EMC6 ER membrane protein complex subunit 6, Sus scrofa

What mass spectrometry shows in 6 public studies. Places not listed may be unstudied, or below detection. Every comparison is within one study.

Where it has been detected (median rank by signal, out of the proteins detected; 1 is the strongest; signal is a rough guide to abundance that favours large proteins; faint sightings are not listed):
- pituitary gland; no. 1800 of 6400 (1 study)
- pancreas; no. 1900 of 6500 (2 studies, 1600 to 2200)
- pancreatic ductal organoids; no. 4100 of 8300 (1 study)
- anterior pituitary cells; no. 3900 of 6400 (1 study)

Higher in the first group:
- 240 days vs 60 days of age, in backfat of Ningxiang barrow pigs: 1.3-fold (n=3)